# Pseudomonas aeruginosa Type VI secretion system contractile sheath small subunit (PA1657) [Q9I368]

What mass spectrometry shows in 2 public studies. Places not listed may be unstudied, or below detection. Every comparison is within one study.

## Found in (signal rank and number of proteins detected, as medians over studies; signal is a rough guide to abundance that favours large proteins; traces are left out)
- cultured cells (Pseudomonas aeruginosa with Pseudomonas phage phiKZ)	no. 2300 of 3300 (1 study)

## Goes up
- Pseudomonas aeruginosa clinical isolate LESB58 grown in cation-adjusted Mueller-Hinton broth | carbenicillin (4 h) vs untreated 4 h control | 2.3x (n=4)
- Pseudomonas aeruginosa clinical isolate LESB58 grown in cation-adjusted Mueller-Hinton broth | piperacillin (4 h) vs untreated 4 h control | 2.5x (n=4)
- Pseudomonas aeruginosa clinical isolate LESlike1 grown in cation-adjusted Mueller-Hinton broth | carbenicillin (4 h) vs untreated 4 h control | 20x (n=4)